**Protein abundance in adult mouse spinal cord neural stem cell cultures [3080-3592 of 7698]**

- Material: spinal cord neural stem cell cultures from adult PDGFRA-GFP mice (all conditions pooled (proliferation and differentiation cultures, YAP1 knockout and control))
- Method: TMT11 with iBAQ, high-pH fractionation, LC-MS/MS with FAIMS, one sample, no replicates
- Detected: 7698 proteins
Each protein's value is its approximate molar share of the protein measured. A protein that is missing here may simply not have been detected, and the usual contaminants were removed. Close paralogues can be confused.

3080. Uros: 15 ppm
3081. Morf4l2: 15 ppm
3082. Ogfr: 15 ppm
3083. Metap2: 15 ppm
3084. Farp1: 15 ppm
3085. Mprip: 15 ppm
3086. Rps15: 15 ppm
3087. Slc25a22: 15 ppm
3088. Sarm1: 15 ppm
3089. Adnp: 15 ppm
3090. Nptn: 15 ppm
3091. Sympk: 15 ppm
3092. Nadk2: 15 ppm
3093. Eif2b3: 15 ppm
3094. Nfya: 15 ppm
3095. Fdxr: 15 ppm
3096. Rabggtb: 15 ppm
3097. Slc25a17: 15 ppm
3098. Yaf2: 15 ppm
3099. Oxsr1: 15 ppm
3100. Acot9/Acot10: 15 ppm
3101. Exosc10: 15 ppm
3102. Plxnc1: 15 ppm
3103. Rilpl1: 15 ppm
3104. Hk2: 15 ppm
3105. Mrps18c: 15 ppm
3106. Stxbp3: 15 ppm
3107. Zfand3: 15 ppm
3108. Ube2o: 15 ppm
3109. Babam2: 15 ppm
3110. Decr2: 15 ppm
3111. Slc38a2: 15 ppm
3112. Sp3: 15 ppm
3113. Stxbp6: 15 ppm
3114. Ndufaf7: 15 ppm
3115. Nifk: 15 ppm
3116. Arsb: 15 ppm
3117. Cpsf2: 14 ppm
3118. Slc39a10: 14 ppm
3119. Psme1: 14 ppm
3120. Plin2: 14 ppm
3121. Hells: 14 ppm
3122. Sub1: 14 ppm
3123. Morf4l1: 14 ppm
3124. Hbs1l: 14 ppm
3125. Spats2l: 14 ppm
3126. Slc9a1: 14 ppm
3127. Ctsc: 14 ppm
3128. Ermp1: 14 ppm
3129. Supv3l1: 14 ppm
3130. Washc5: 14 ppm
3131. Rell1: 14 ppm
3132. Vipas39: 14 ppm
3133. Mrps10: 14 ppm
3134. Cip2a: 14 ppm
3135. Max: 14 ppm
3136. Plscr3: 14 ppm
3137. Ggct: 14 ppm
3138. Glt8d1: 14 ppm
3139. Uxs1: 14 ppm
3140. Samd8: 14 ppm
3141. Derpc: 14 ppm
3142. Med18: 14 ppm
3143. Ankrd49: 14 ppm
3144. Mettl14: 14 ppm
3145. Cox7a2: 14 ppm
3146. Agl: 14 ppm
3147. Cldnd1: 14 ppm
3148. Nup43: 14 ppm
3149. Rptor: 14 ppm
3150. Tmem260: 14 ppm
3151. Alg3: 14 ppm
3152. Rabl6: 14 ppm
3153. Ptpn23: 14 ppm
3154. Plxnb1: 14 ppm
3155. Ccnd1: 14 ppm
3156. Dohh: 14 ppm
3157. Pacs1: 14 ppm
3158. Septin3: 14 ppm
3159. Sts: 14 ppm
3160. Gpcpd1: 14 ppm
3161. Rela: 14 ppm
3162. Zw10: 14 ppm
3163. Pelo: 14 ppm
3164. Dym: 14 ppm
3165. Atox1: 14 ppm
3166. Vav3: 14 ppm
3167. Jam3: 14 ppm
3168. Aldh1a1: 14 ppm
3169. Slc7a6os: 14 ppm
3170. Nrbp2: 14 ppm
3171. Mki67: 14 ppm
3172. Hacl1: 14 ppm
3173. Cacna2d1: 14 ppm
3174. Trmt61a: 14 ppm
3175. Zcchc8: 14 ppm
3176. Senp3: 14 ppm
3177. Src: 14 ppm
3178. Ints3: 14 ppm
3179. Iws1: 14 ppm
3180. Septin10: 14 ppm
3181. Rsl1d1: 14 ppm
3182. Tbrg4: 14 ppm
3183. Rgma: 14 ppm
3184. Trappc2l: 14 ppm
3185. Pinx1: 14 ppm
3186. Luc7l: 14 ppm
3187. Sil1: 14 ppm
3188. Lancl2: 14 ppm
3189. Exoc8: 14 ppm
3190. Ube4b: 14 ppm
3191. Dcun1d1: 14 ppm
3192. Vps37a: 14 ppm
3193. Yme1l1: 14 ppm
3194. Cadm4: 14 ppm
3195. Mapre3: 14 ppm
3196. Prmt3: 14 ppm
3197. Hspa13: 14 ppm
3198. Stx16: 14 ppm
3199. Mindy1: 14 ppm
3200. Malsu1: 14 ppm
3201. Creg1: 14 ppm
3202. Nde1: 13 ppm
3203. Gstz1: 13 ppm
3204. Bcl7b: 13 ppm
3205. Lyrm2: 13 ppm
3206. Mapk14: 13 ppm
3207. Agt: 13 ppm
3208. Tiprl: 13 ppm
3209. Ubl7: 13 ppm
3210. Thap11: 13 ppm
3211. Pkn1: 13 ppm
3212. Rab34: 13 ppm
3213. Larp1: 13 ppm
3214. Pelp1: 13 ppm
3215. Haus1: 13 ppm
3216. Prcc: 13 ppm
3217. Cr1l: 13 ppm
3218. Fam50a: 13 ppm
3219. Fam234b: 13 ppm
3220. Igbp1: 13 ppm
3221. Hdgfl3: 13 ppm
3222. Vcpip1: 13 ppm
3223. Xylt1: 13 ppm
3224. Myo18a: 13 ppm
3225. Tcof1: 13 ppm
3226. Sox9: 13 ppm
3227. Tnpo3: 13 ppm
3228. Zfand1: 13 ppm
3229. Polr3k: 13 ppm
3230. Wdr35: 13 ppm
3231. Plekha2: 13 ppm
3232. Cul4a: 13 ppm
3233. Dis3l2: 13 ppm
3234. Prkar2b: 13 ppm
3235. Strip1: 13 ppm
3236. Arsa: 13 ppm
3237. Fxr2: 13 ppm
3238. Eef1akmt1: 13 ppm
3239. Snap29: 13 ppm
3240. Las1l: 13 ppm
3241. Spast: 13 ppm
3242. Xrn2: 13 ppm
3243. Sdc3: 13 ppm
3244. Wbp11: 13 ppm
3245. Xpo4: 13 ppm
3246. Cradd: 13 ppm
3247. Mrps31: 13 ppm
3248. Sgpp1: 13 ppm
3249. Trmt10c: 13 ppm
3250. Hars2: 13 ppm
3251. Gga1: 13 ppm
3252. Gtf2e1: 13 ppm
3253. Twf2: 13 ppm
3254. Men1: 13 ppm
3255. Rbm22: 13 ppm
3256. Prkab2: 13 ppm
3257. Dock10: 13 ppm
3258. Ctnnd2: 13 ppm
3259. Vps37b: 13 ppm
3260. Yes1: 13 ppm
3261. Ptar1: 13 ppm
3262. Prkaa1: 13 ppm
3263. Ddx56: 13 ppm
3264. Abi1: 13 ppm
3265. Phax: 13 ppm
3266. Atg5: 13 ppm
3267. Slc7a2: 13 ppm
3268. Bcap29: 13 ppm
3269. Lipa: 13 ppm
3270. Scaf11: 13 ppm
3271. Spns1: 13 ppm
3272. Fnbp1: 13 ppm
3273. Exoc3: 13 ppm
3274. Dnajc5: 13 ppm
3275. Vkorc1l1: 13 ppm
3276. Atat1: 13 ppm
3277. Bad: 13 ppm
3278. Rybp: 13 ppm
3279. Vps33a: 13 ppm
3280. Ppm1b: 13 ppm
3281. Vps26a: 13 ppm
3282. Znf330: 13 ppm
3283. RO60: 13 ppm
3284. Pphln1: 13 ppm
3285. Itsn1: 13 ppm
3286. Bud23: 13 ppm
3287. Ebag9: 13 ppm
3288. Aldh16a1: 13 ppm
3289. Skp2: 13 ppm
3290. Phactr4: 13 ppm
3291. Rbm42: 13 ppm
3292. Ccdc77: 12 ppm
3293. Wdr6: 12 ppm
3294. Dyrk1a: 12 ppm
3295. Ppif: 12 ppm
3296. Fkbp11: 12 ppm
3297. Slc25a46: 12 ppm
3298. Pigu: 12 ppm
3299. Kdelr1: 12 ppm
3300. Kti12: 12 ppm
3301. Copg2: 12 ppm
3302. Tprkb: 12 ppm
3303. Erbin: 12 ppm
3304. Mettl5: 12 ppm
3305. B3galt6: 12 ppm
3306. Rbm17: 12 ppm
3307. Agrn: 12 ppm
3308. Bcat1: 12 ppm
3309. Haus4: 12 ppm
3310. Nmt2: 12 ppm
3311. Sumf1: 12 ppm
3312. Ttc4: 12 ppm
3313. Pcbd2: 12 ppm
3314. Tacc3: 12 ppm
3315. Uba52: 12 ppm
3316. Gpr107: 12 ppm
3317. Commd10: 12 ppm
3318. Mrfap1: 12 ppm
3319. Tead1/Tead3: 12 ppm
3320. Rab3gap2: 12 ppm
3321. Erlec1: 12 ppm
3322. Ppp2r2a: 12 ppm
3323. Nelfa: 12 ppm
3324. Pimreg: 12 ppm
3325. Znf593: 12 ppm
3326. Ddx54: 12 ppm
3327. Washc1: 12 ppm
3328. Sort1: 12 ppm
3329. Akt2: 12 ppm
3330. Nfu1: 12 ppm
3331. Chlsn: 12 ppm
3332. Rex1bd: 12 ppm
3333. Leprot: 12 ppm
3334. Hectd1: 12 ppm
3335. Gmds: 12 ppm
3336. Ctsa: 12 ppm
3337. Steep1: 12 ppm
3338. Znf638: 12 ppm
3339. Slc30a7: 12 ppm
3340. Ube2f: 12 ppm
3341. Galk2: 12 ppm
3342. Pak4: 12 ppm
3343. Rsrc1: 12 ppm
3344. Pip4k2c: 12 ppm
3345. Ubtf: 12 ppm
3346. Klhdc4: 12 ppm
3347. Nr2c2ap: 12 ppm
3348. Slc25a23: 12 ppm
3349. Pik3r1: 12 ppm
3350. Btbd17: 12 ppm
3351. Mtnd1: 12 ppm
3352. Soat1: 12 ppm
3353. Gfer: 12 ppm
3354. Map4k5: 12 ppm
3355. Rit1: 12 ppm
3356. Mms19: 12 ppm
3357. Tmt1a: 12 ppm
3358. Q9CRW3 – UPF0538 protein C2orf76 homolog: 12 ppm
3359. Bles03: 12 ppm
3360. Ralgps2: 12 ppm
3361. Wipi1: 12 ppm
3362. Manf: 12 ppm
3363. Pi4k2a: 12 ppm
3364. Scrib: 12 ppm
3365. Abt1: 12 ppm
3366. Nkiras2: 12 ppm
3367. Abcb7: 12 ppm
3368. Zfp62: 12 ppm
3369. F8a1: 12 ppm
3370. Cnot10: 12 ppm
3371. Rab39b: 12 ppm
3372. Selenot: 12 ppm
3373. Slc25a24: 12 ppm
3374. Stim2: 12 ppm
3375. Rnf185: 12 ppm
3376. Rad50: 12 ppm
3377. Pip4p2: 12 ppm
3378. Rad23a: 12 ppm
3379. Senp8: 12 ppm
3380. Zmiz1: 12 ppm
3381. Sde2: 12 ppm
3382. Sox6: 12 ppm
3383. Rtf1: 12 ppm
3384. G3bp1: 12 ppm
3385. Rab24: 12 ppm
3386. Zfyve21: 12 ppm
3387. Brd4: 12 ppm
3388. Prkcb: 11 ppm
3389. Nt5c2: 11 ppm
3390. Eefsec: 11 ppm
3391. Golga5: 11 ppm
3392. Ggh: 11 ppm
3393. Vps11: 11 ppm
3394. Ddx39a: 11 ppm
3395. Ftsj3: 11 ppm
3396. Gbp2: 11 ppm
3397. Clcc1: 11 ppm
3398. Plk1: 11 ppm
3399. Klc2: 11 ppm
3400. Nme4: 11 ppm
3401. Pabpn1: 11 ppm
3402. Khdrbs3: 11 ppm
3403. Iqgap2: 11 ppm
3404. Kdm2b: 11 ppm
3405. Lrrc4b: 11 ppm
3406. Dhodh: 11 ppm
3407. Rfx1: 11 ppm
3408. Slc4a7: 11 ppm
3409. Fam219a: 11 ppm
3410. Mycbp: 11 ppm
3411. Iap: 11 ppm
3412. Arfgap3: 11 ppm
3413. Sun2: 11 ppm
3414. Eri1: 11 ppm
3415. Riok3: 11 ppm
3416. Pus10: 11 ppm
3417. Naa35: 11 ppm
3418. Irf2bp1: 11 ppm
3419. Atg7: 11 ppm
3420. Limd2: 11 ppm
3421. Exog: 11 ppm
3422. Lsm14b: 11 ppm
3423. Cep55: 11 ppm
3424. Rpp25l: 11 ppm
3425. Rufy1: 11 ppm
3426. Rad51: 11 ppm
3427. Gria3: 11 ppm
3428. Gas7: 11 ppm
3429. Nelfe: 11 ppm
3430. Ptcd2: 11 ppm
3431. Dennd4c: 11 ppm
3432. Ctps2: 11 ppm
3433. mt-Nd2: 11 ppm
3434. Pcdhgc3: 11 ppm
3435. Kctd1: 11 ppm
3436. Sypl1: 11 ppm
3437. Mocs3: 11 ppm
3438. Dpf3: 11 ppm
3439. Mvb12a: 11 ppm
3440. Znf12: 11 ppm
3441. Gtf3c3: 11 ppm
3442. Stk3: 11 ppm
3443. Timm21: 11 ppm
3444. Vti1a: 11 ppm
3445. Coa6: 11 ppm
3446. Tubgcp2: 11 ppm
3447. Thoc7: 11 ppm
3448. Mia3: 11 ppm
3449. Pole3: 11 ppm
3450. Sra1: 11 ppm
3451. Rab5a: 11 ppm
3452. Foxj3: 11 ppm
3453. Chsy1: 11 ppm
3454. Grk2: 11 ppm
3455. Cntf: 11 ppm
3456. Pid1: 11 ppm
3457. Tbc1d9b: 11 ppm
3458. Sgsh: 11 ppm
3459. Slc37a4: 11 ppm
3460. Slc35b1: 11 ppm
3461. Hirip3: 11 ppm
3462. Terf2ip: 11 ppm
3463. Pdia5: 11 ppm
3464. Sox3: 11 ppm
3465. Arfgef1: 11 ppm
3466. Pithd1: 11 ppm
3467. Ecpas: 11 ppm
3468. Ctbs: 11 ppm
3469. Saraf: 11 ppm
3470. Fam114a2: 11 ppm
3471. Maea: 11 ppm
3472. Mettl27: 11 ppm
3473. Ythdf1: 11 ppm
3474. Exoc2: 11 ppm
3475. Lrch2: 11 ppm
3476. Rps6ka5: 11 ppm
3477. Mettl13: 11 ppm
3478. Amfr: 11 ppm
3479. Tle5: 11 ppm
3480. Gtf3c1: 11 ppm
3481. Jmy: 11 ppm
3482. Gale: 11 ppm
3483. Frmd8: 11 ppm
3484. Vps45: 11 ppm
3485. Wdhd1: 11 ppm
3486. Gorasp2: 11 ppm
3487. Rufy2: 11 ppm
3488. Xpot: 11 ppm
3489. Commd4: 11 ppm
3490. Pbrm1: 11 ppm
3491. Lhpp: 11 ppm
3492. Ndufa11: 11 ppm
3493. Hmga1: 11 ppm
3494. Commd8: 11 ppm
3495. Xpnpep3: 11 ppm
3496. Ppp1r10: 11 ppm
3497. Pld1: 11 ppm
3498. Nqo1: 11 ppm
3499. Maob: 11 ppm
3500. Gtf3c6: 11 ppm
3501. Bcs1l: 11 ppm
3502. Ppp2r1b: 11 ppm
3503. Bag4: 11 ppm
3504. Srpra: 11 ppm
3505. Recql: 11 ppm
3506. Get1: 11 ppm
3507. Cenpv: 11 ppm
3508. Astn1: 11 ppm
3509. Fam76b: 11 ppm
3510. Mapk8: 11 ppm
3511. Ccdc97: 11 ppm
3512. Pdxk: 11 ppm
3513. Tmem164: 11 ppm
3514. Polr1c: 11 ppm
3515. Ccz1: 11 ppm
3516. Irf2bpl: 11 ppm
3517. Sapcd2: 11 ppm
3518. Gtf2e2: 10 ppm
3519. Rbm15: 10 ppm
3520. Tma16: 10 ppm
3521. Ssbp3: 10 ppm
3522. Vps35l: 10 ppm
3523. Ergic2: 10 ppm
3524. Arhgef12: 10 ppm
3525. L3hypdh: 10 ppm
3526. Ncdn: 10 ppm
3527. Mapda: 10 ppm
3528. Ube3c: 10 ppm
3529. Fez2: 10 ppm
3530. Erc1: 10 ppm
3531. Ppp4r1: 10 ppm
3532. Slc9a7: 10 ppm
3533. Ctdsp1: 10 ppm
3534. Uck2: 10 ppm
3535. Samd4b: 10 ppm
3536. Mrm3: 10 ppm
3537. Rps19bp1: 10 ppm
3538. Mepce: 10 ppm
3539. Nsa2: 10 ppm
3540. Tdrkh: 10 ppm
3541. Commd6: 10 ppm
3542. Oard1: 10 ppm
3543. Cdc27: 10 ppm
3544. Phf6: 10 ppm
3545. Ttl: 10 ppm
3546. Metap1: 10 ppm
3547. Hdhd3: 10 ppm
3548. Slk: 10 ppm
3549. Tbrg1: 10 ppm
3550. Adgrl3: 10 ppm
3551. Rnf214: 10 ppm
3552. Atxn2: 10 ppm
3553. Ppig: 10 ppm
3554. Pdcd4: 10 ppm
3555. Ash2l: 10 ppm
3556. Cul7: 10 ppm
3557. Hax1: 10 ppm
3558. Tm7sf3: 10 ppm
3559. Skic3: 10 ppm
3560. Casp8ap2: 10 ppm
3561. Hoxa10: 10 ppm
3562. Dpp8: 10 ppm
3563. Elp4: 10 ppm
3564. Lamtor1: 10 ppm
3565. Prrx1: 10 ppm
3566. Cpt2: 10 ppm
3567. Poglut2: 10 ppm
3568. Macroh2a2: 10 ppm
3569. Sptlc1: 10 ppm
3570. Mak16: 10 ppm
3571. Stambp: 10 ppm
3572. Wapl: 10 ppm
3573. Mars2: 10 ppm
3574. Smarcd3: 10 ppm
3575. Pygo2: 10 ppm
3576. Q9CWU4 – UPF0690 protein C1orf52 homolog: 10 ppm
3577. Ndufb3: 10 ppm
3578. Plekhf1: 10 ppm
3579. Dhx16: 10 ppm
3580. Rpap3: 10 ppm
3581. Uap1: 10 ppm
3582. Kif15: 10 ppm
3583. Ythdc1: 10 ppm
3584. Dnaaf10: 10 ppm
3585. Trmt1l: 10 ppm
3586. Ciao2a: 10 ppm
3587. Cwf19l1: 10 ppm
3588. Arrb1: 10 ppm
3589. Cmc1: 10 ppm
3590. Slc44a2: 10 ppm
3591. Srgap3: 10 ppm
3592. Ncan: 10 ppm